Chromatin-enriched proteome of serum-cultured mouse embryonic stem cells [1-190 of 3232]

Mouse embryonic stem cells grown in serum-containing medium were formaldehyde cross-linked, and their nuclei were isolated. Chromatin was then purified by washing with SDS and urea, which keeps proteins cross-linked to DNA and removes most other material. The cross-links were reversed, and the proteins were digested and measured by label-free mass spectrometry. Serum-grown embryonic stem cells represent a largely naive pluripotent state.

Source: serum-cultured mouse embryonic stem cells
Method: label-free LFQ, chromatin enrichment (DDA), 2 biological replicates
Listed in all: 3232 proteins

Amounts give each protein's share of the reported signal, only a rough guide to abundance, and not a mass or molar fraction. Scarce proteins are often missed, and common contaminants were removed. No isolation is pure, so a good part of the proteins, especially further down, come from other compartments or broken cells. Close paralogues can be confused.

1. H4c1 (Histone H4)	5.5%, known location: nucleus and chromosome
2. H2aj (Histone H2A.J)	2.8%, known location: nucleus and chromosome
3. H2bc18/H2bc4/H2bc9/… (Histone H2B type 2-B)	2.5%, known location: nucleus and chromosome
4. Ncl (Nucleolin)	1.8%, known location: nucleus and nucleolus
5. Trim28 (Transcription intermediary factor 1-beta)	1.3%, known location: nucleus
6. Npm1 (Nucleophosmin)	1.2%, known location: nucleus and nucleolus
7. Ddx5 (Probable ATP-dependent RNA helicase DDX5)	1%, known location: nucleus and nucleolus
8. Lmnb1 (Lamin-B1)	1%, known location: nucleus
9. H3c1 (Histone H3.1)	0.99%, known location: nucleus and chromosome
10. Hnrnpu (Heterogeneous nuclear ribonucleoprotein U)	0.99%, known location: nucleus and chromosome
11. Mybbp1a (Myb-binding protein 1A)	0.98%, known location: nucleus and nucleolus
12. Hnrnpk (Heterogeneous nuclear ribonucleoprotein K)	0.97%, known location: cytoplasm and nucleus
13. Hnrnpa2b1 (Heterogeneous nuclear ribonucleoproteins A2/B1)	0.91%, known location: nucleus and nucleoplasm
14. Ddx21 (Nucleolar RNA helicase 2)	0.87%, known location: nucleus and nucleolus
15. H2ax (Histone H2AX)	0.82%, known location: nucleus and chromosome
16. H1-2 (Histone H1.2)	0.82%, known location: nucleus and chromosome
17. Hspa8 (Heat shock cognate 71 kDa protein)	0.78%, known location: cytoplasm and melanosome
18. Hnrnpm (Heterogeneous nuclear ribonucleoprotein M)	0.78%, known location: nucleus
19. Top2a (DNA topoisomerase 2-alpha)	0.72%, known location: cytoplasm and nucleus
20. Dhx9 (ATP-dependent RNA helicase A)	0.66%, known location: nucleus and nucleoplasm
21. Gapdh (Glyceraldehyde-3-phosphate dehydrogenase)	0.65%, known location: cytoplasm and cytosol
22. Hnrnpa3 (Heterogeneous nuclear ribonucleoprotein A3)	0.59%, known location: nucleus
23. Hnrnpl (Heterogeneous nuclear ribonucleoprotein L)	0.56%
24. Hnrnpa1 (Heterogeneous nuclear ribonucleoprotein A1)	0.55%, known location: nucleus and cytoplasm
25. Tpr (Nucleoprotein TPR)	0.54%
26. Parp1 (Poly [ADP-ribose] polymerase)	0.54%
27. Sfpq (Splicing factor, proline- and glutamine-rich)	0.53%, known location: nucleus and cytoplasm
28. H1-1 (Histone H1.1)	0.5%, known location: nucleus and chromosome
29. Ptbp1 (Polypyrimidine tract-binding protein 1)	0.5%, known location: nucleus
30. Eef1a1 (Elongation factor 1-alpha 1)	0.49%, known location: cytoplasm and nucleus
31. Hsp90ab1 (Heat shock protein HSP 90-beta)	0.48%, known location: cytoplasm and melanosome
32. Hnrnpc (Heterogeneous nuclear ribonucleoproteins C1/C2)	0.47%, known location: nucleus
33. Snrnp200 (U5 small nuclear ribonucleoprotein 200 kDa helicase)	0.47%, known location: nucleus
34. Matr3 (Matrin-3)	0.45%, known location: nucleus
35. Ppia (Peptidyl-prolyl cis-trans isomerase A)	0.44%, known location: cytoplasm and secreted
36. H1-5 (Histone H1.5)	0.41%, known location: nucleus and chromosome
37. Hnrnpf (Heterogeneous nuclear ribonucleoprotein F)	0.4%, known location: nucleus and nucleoplasm
38. Rps27a (Ubiquitin-ribosomal protein eS31 fusion protein)	0.38%, known location: cytoplasm and nucleus
39. Nono (Non-POU domain-containing octamer-binding protein)	0.38%, known location: nucleus and nucleolus
40. Numa1 (Nuclear mitotic apparatus protein 1)	0.37%, known location: nucleus and nucleoplasm
41. Prpf8 (Pre-mRNA-processing-splicing factor 8)	0.36%, known location: nucleus
42. Smarca5 (SWI/SNF-related matrix-associated actin-dependent regulator of chromatin subfamily A member 5)	0.35%, known location: nucleus and chromosome
43. H2az2/H2az1 (Histone H2A.V)	0.35%, known location: nucleus and chromosome
44. Mcm3 (DNA replication licensing factor MCM3)	0.35%, known location: nucleus and chromosome
45. Rcc2 (Protein RCC2)	0.34%, known location: nucleus and nucleolus
46. Fubp1 (Far upstream element-binding protein 1)	0.34%
47. Sf3b1 (Splicing factor 3B subunit 1)	0.32%, known location: nucleus
48. Ranbp2 (E3 SUMO-protein ligase RanBP2)	0.32%, known location: nucleus and nuclear pore complex
49. Rsl1d1 (Ribosomal L1 domain-containing protein 1)	0.32%, known location: nucleus and nucleolus
50. Chd4 (Chromodomain-helicase-DNA-binding protein 4)	0.32%, known location: nucleus and cytoplasm
51. Rif1 (Telomere-associated protein RIF1)	0.31%, known location: nucleus and chromosome
52. Rbmxl1 (RNA binding motif protein, X-linked-like-1)	0.31%, known location: nucleus
53. Pdcd11 (Protein RRP5 homolog)	0.31%, known location: nucleus and nucleolus
54. Hnrnph1 (Heterogeneous nuclear ribonucleoprotein H)	0.31%, known location: nucleus and nucleoplasm
55. Mcm5 (DNA replication licensing factor MCM5)	0.31%, known location: nucleus and chromosome
56. Supt16h (FACT complex subunit SPT16)	0.31%, known location: nucleus and chromosome
57. Srrm2 (Serine/arginine repetitive matrix protein 2)	0.3%, known location: nucleus
58. Msh6 (DNA mismatch repair protein Msh6)	0.3%, known location: nucleus and chromosome
59. Hmgb2 (High mobility group protein B2)	0.3%, known location: nucleus and chromosome
60. Mki67 (Proliferation marker protein Ki-67)	0.3%, known location: chromosome and nucleus
61. Nup205 (MKIAA0225 protein)	0.29%
62. Eno1 (Alpha-enolase)	0.29%, known location: cytoplasm and cell membrane
63. Mcm6 (DNA replication licensing factor MCM6)	0.28%, known location: nucleus and chromosome
64. Ddx39a (ATP-dependent RNA helicase DDX39A)	0.28%, known location: nucleus and cytoplasm
65. Vim (Vimentin)	0.27%, known location: cytoplasm and cytoskeleton
66. Nop2 (28S rRNA (cytosine-C(5))-methyltransferase)	0.27%, known location: nucleus and nucleolus
67. Nop58 (Nucleolar protein 58)	0.26%, known location: nucleus and nucleolus
68. Myh9 (Myosin-9)	0.26%, known location: cytoplasm and cytoskeleton
69. Srsf1 (Serine/arginine-rich splicing factor 1)	0.25%, known location: cytoplasm and nucleus
70. Eif4a3 (Eukaryotic initiation factor 4A-III)	0.25%, known location: nucleus and cytoplasm
71. Actg1 (Actin, cytoplasmic 2)	0.25%, known location: cytoplasm and cytoskeleton
72. Pcbp1 (Poly(rC)-binding protein 1)	0.25%, known location: nucleus and cytoplasm
73. Mcm7 (DNA replication licensing factor MCM7)	0.25%, known location: nucleus and chromosome
74. Heatr1 (HEAT repeat-containing protein 1)	0.24%
75. Mcm4 (DNA replication licensing factor MCM4)	0.24%, known location: nucleus and chromosome
76. Dhx15 (ATP-dependent RNA helicase DHX15)	0.24%, known location: nucleus and nucleolus
77. Hnrnpd (Heterogeneous nuclear ribonucleoprotein D0)	0.23%, known location: nucleus and cytoplasm
78. Mcm2 (DNA replication licensing factor MCM2)	0.23%, known location: nucleus and chromosome
79. Nop56 (Nucleolar protein 56)	0.23%, known location: nucleus and nucleolus
80. Tuba1b (Tubulin alpha-1B chain)	0.22%, known location: cytoplasm and cytoskeleton
81. Ssrp1 (FACT complex subunit SSRP1)	0.22%, known location: nucleus and chromosome
82. Hsp90aa1 (Heat shock protein HSP 90-alpha)	0.22%, known location: nucleus and cytoplasm
83. Ilf3 (Interleukin enhancer-binding factor 3)	0.22%, known location: nucleus and nucleolus
84. Dnmt1 (DNA (cytosine-5)-methyltransferase 1)	0.22%, known location: nucleus and cytoplasm
85. Rbm14 (RNA-binding protein 14)	0.22%, known location: nucleus and nucleolus
86. Hmgb1 (High mobility group protein B1)	0.21%, known location: nucleus and cytoplasm
87. Fus (RNA-binding protein FUS)	0.21%, known location: nucleus
88. Khsrp (Far upstream element-binding protein 2)	0.21%, known location: nucleus and cytoplasm
89. U2af2 (Splicing factor U2AF 65 kDa subunit)	0.21%, known location: nucleus
90. Mdn1 (Midasin)	0.21%
91. U2af1 (Splicing factor U2AF 35 kDa subunit)	0.21%, known location: nucleus
92. Utp20 (Small subunit processome component 20 homolog)	0.2%, known location: nucleus and nucleolus
93. Tardbp (TAR DNA-binding protein 43)	0.2%, known location: nucleus and cytoplasm
94. Smarcc1 (SWI/SNF complex subunit SMARCC1)	0.2%, known location: nucleus and cytoplasm
95. Hnrnpab (Heterogeneous nuclear ribonucleoprotein A/B)	0.2%, known location: nucleus and cytoplasm
96. Msh2 (DNA mismatch repair protein Msh2)	0.2%, known location: nucleus and chromosome
97. Srsf6 (Serine/arginine-rich splicing factor 6)	0.19%, known location: nucleus
98. Rbm39 (RNA-binding protein 39)	0.19%, known location: nucleus
99. Nolc1 (Nucleolar and coiled-body phosphoprotein 1)	0.19%, known location: nucleus and nucleolus
100. Fbl (rRNA 2'-O-methyltransferase fibrillarin)	0.19%, known location: nucleus and nucleolus
101. Sf3b2 (Splicing factor 3B subunit 2)	0.18%, known location: nucleus
102. Xpo1 (Exportin-1)	0.18%, known location: cytoplasm and nucleus
103. Nat10 (RNA cytidine acetyltransferase)	0.18%, known location: nucleus and nucleolus
104. Hells (Lymphocyte-specific helicase)	0.18%, known location: nucleus
105. Eftud2 (116 kDa U5 small nuclear ribonucleoprotein component)	0.18%, known location: nucleus
106. Psip1 (PC4 and SFRS1-interacting protein)	0.17%, known location: nucleus
107. Top1 (DNA topoisomerase 1)	0.17%, known location: nucleus and nucleolus
108. Pcbp2 (Poly(rC)-binding protein 2)	0.17%, known location: nucleus and cytoplasm
109. Smc3 (Structural maintenance of chromosomes protein 3)	0.17%, known location: nucleus and chromosome
110. Ddx46 (Probable ATP-dependent RNA helicase DDX46)	0.17%, known location: nucleus and cajal body
111. Srrt (Serrate RNA effector molecule homolog)	0.17%, known location: nucleus and nucleoplasm
112. Prpf19 (Pre-mRNA-processing factor 19)	0.17%, known location: nucleus and nucleoplasm
113. Ddx17 (Probable ATP-dependent RNA helicase DDX17)	0.16%, known location: nucleus and nucleolus
114. Cdc5l (Cell division cycle 5-like protein)	0.16%, known location: nucleus and cytoplasm
115. Nasp (Nuclear autoantigenic sperm protein)	0.16%, known location: cytoplasm and nucleus
116. Tcof1 (Treacle protein)	0.16%, known location: nucleus and nucleolus
117. Eef2 (Elongation factor 2)	0.16%, known location: cytoplasm and nucleus
118. Cse1l (Exportin-2)	0.15%, known location: cytoplasm and nucleus
119. Ubtf (Nucleolar transcription factor 1)	0.15%, known location: nucleus and nucleolus
120. Plec (Plectin)	0.15%, known location: cytoplasm and cytoskeleton
121. Smc1a (Structural maintenance of chromosomes protein 1A)	0.15%, known location: nucleus and chromosome
122. Cbx3 (Chromobox protein homolog 3)	0.15%, known location: nucleus
123. Thrap3 (Thyroid hormone receptor-associated protein 3)	0.15%, known location: nucleus and nucleoplasm
124. Prmt1 (Protein arginine N-methyltransferase 1)	0.15%, known location: nucleus and nucleoplasm
125. Acin1 (Apoptotic chromatin condensation inducer in the nucleus)	0.15%, known location: nucleus and nucleoplasm
126. Pds5a (Sister chromatid cohesion protein PDS5 homolog A)	0.14%, known location: nucleus
127. Ddx27 (Probable ATP-dependent RNA helicase DDX27)	0.14%, known location: nucleus and nucleolus
128. Ruvbl1 (RuvB-like 1)	0.14%, known location: nucleus and nucleoplasm
129. Tkt (Transketolase)	0.14%
130. Trip12 (E3 ubiquitin-protein ligase TRIP12)	0.14%, known location: nucleus and nucleoplasm
131. Smarca4 (SWI/SNF-related matrix-associated actin-dependent regulator of chromatin subfamily A member 4)	0.14%, known location: nucleus
132. Lmna (Prelamin-A/C)	0.14%, known location: nucleus and nucleoplasm
133. Son (Protein SON)	0.14%, known location: nucleus
134. Srsf3 (Serine/arginine-rich splicing factor 3)	0.14%, known location: nucleus and cytoplasm
135. Ruvbl2 (RuvB-like 2)	0.14%, known location: nucleus and nucleoplasm
136. Hspa4 (Heat shock 70 kDa protein 4)	0.14%, known location: cytoplasm
137. Pkm (Pyruvate kinase PKM)	0.14%, known location: cytoplasm and nucleus
138. Ddx18 (ATP-dependent RNA helicase DDX18)	0.14%, known location: nucleus and nucleolus
139. Lmnb2 (Lamin-B2)	0.14%, known location: nucleus
140. U2surp (U2 snRNP-associated SURP motif-containing protein)	0.14%, known location: nucleus
141. Sf3b3 (Splicing factor 3B subunit 3)	0.14%, known location: nucleus
142. Rbmxl2	0.14%
143. Anln (Anillin)	0.13%, known location: nucleus and cytoplasm
144. Hnrnpa0 (Heterogeneous nuclear ribonucleoprotein A0)	0.13%, known location: nucleus
145. Sf1 (Splicing factor 1)	0.13%, known location: nucleus
146. Rrp12 (RRP12-like protein)	0.13%, known location: nucleus and nucleolus
147. Tmpo (Lamina-associated polypeptide 2, isoforms alpha/zeta)	0.13%, known location: nucleus and chromosome
148. Srsf7 (Serine/arginine-rich splicing factor 7)	0.13%, known location: nucleus and cytoplasm
149. Nsun2 (RNA cytosine C(5)-methyltransferase NSUN2)	0.13%, known location: nucleus and nucleolus
150. Eif4a1 (Eukaryotic initiation factor 4A-I)	0.13%, known location: cytoplasm and perinuclear region
151. Kpnb1 (Importin subunit beta-1)	0.13%, known location: cytoplasm and nucleus
152. Gnl3 (Guanine nucleotide-binding protein-like 3)	0.13%, known location: nucleus and nucleolus
153. Gtpbp4 (GTP-binding protein 4)	0.13%, known location: nucleus and nucleolus
154. Nup153 (Nuclear pore complex protein Nup153)	0.13%, known location: nucleus and nuclear pore complex
155. Hnrnpul2 (Heterogeneous nuclear ribonucleoprotein U-like protein 2)	0.13%, known location: nucleus
156. Tubb4b/Tubb4a (Tubulin beta-4B chain)	0.13%, known location: cytoplasm and cytoskeleton
157. Prdx1 (Peroxiredoxin-1)	0.13%, known location: cytoplasm
158. Nup93 (Nuclear pore complex protein Nup93)	0.13%, known location: nucleus and nuclear pore complex
159. Gtf2i (General transcription factor II-I)	0.12%, known location: cytoplasm and nucleus
160. Pum3 (Pumilio homolog 3)	0.12%, known location: nucleus and nucleolus
161. Mtrex (Exosome RNA helicase MTR4)	0.12%, known location: nucleus and nucleoplasm
162. Sall4 (Sal-like protein 4)	0.12%, known location: cytoplasm and nucleus
163. Sf3a1 (Splicing factor 3A subunit 1)	0.12%, known location: nucleus
164. Lyar (Cell growth-regulating nucleolar protein)	0.12%, known location: nucleus and nucleolus
165. Rrp1b (Ribosomal RNA processing protein 1 homolog B)	0.12%, known location: nucleus and nucleolus
166. Hdgf (Hepatoma-derived growth factor)	0.12%, known location: nucleus and cytoplasm
167. Ebna1bp2 (Probable rRNA-processing protein EBP2)	0.12%, known location: nucleus and nucleolus
168. Rbm25 (RNA-binding protein 25)	0.12%, known location: nucleus and cytoplasm
169. Apex1 (DNA repair nuclease/redox regulator APEX1)	0.12%, known location: nucleus and nucleolus
170. Raly (RNA-binding protein Raly)	0.12%, known location: nucleus
171. Srsf2 (Serine/arginine-rich splicing factor 2)	0.12%, known location: nucleus and nucleoplasm
172. Utp14a (U3 small nucleolar RNA-associated protein 14 homolog A)	0.12%, known location: nucleus and nucleolus
173. Set (Protein SET)	0.11%, known location: cytoplasm and cytosol
174. Lig1 (DNA ligase 1)	0.11%, known location: nucleus
175. Ssb (Lupus La protein homolog)	0.11%, known location: nucleus
176. Tra2b (Transformer-2 protein homolog beta)	0.11%, known location: nucleus
177. Anp32b (Acidic leucine-rich nuclear phosphoprotein 32 family member B)	0.11%, known location: nucleus
178. Elavl1 (ELAV-like protein 1)	0.11%, known location: cytoplasm and nucleus
179. Nvl (Nuclear valosin-containing protein-like)	0.11%, known location: nucleus and nucleolus
180. Tcerg1 (Transcription elongation regulator 1)	0.11%, known location: nucleus
181. H1-4 (Histone H1.4)	0.11%, known location: nucleus and chromosome
182. Ahctf1 (Protein ELYS)	0.11%, known location: chromosome and centromere
183. Hcfc1 (Host cell factor 1)	0.1%, known location: nucleus and cytoplasm
184. Smu1 (WD40 repeat-containing protein SMU1)	0.1%, known location: cytoplasm and nucleus
185. Sarnp (SAP domain-containing ribonucleoprotein)	0.1%, known location: nucleus
186. Ywhae (14-3-3 protein epsilon)	0.1%, known location: nucleus and cytoplasm
187. E9Q4S2	0.1%
188. Pes1 (Pescadillo homolog)	0.1%, known location: nucleus and nucleolus
189. Cand1 (Cullin-associated NEDD8-dissociated protein 1)	0.1%, known location: cytoplasm and nucleus
190. Prpf40a (Pre-mRNA-processing factor 40 homolog A)	0.1%, known location: nucleus

Core histones lead the list, followed by nucleolar proteins (nucleolin, nucleophosmin, DDX21), the corepressor TRIM28 (KAP1), lamin B1 and many hnRNPs. This is the expected make-up of a cross-linked chromatin preparation. Abundant cytoplasmic proteins such as GAPDH, HSC70 and elongation factor 1-alpha also appear, so the fraction is not perfectly pure.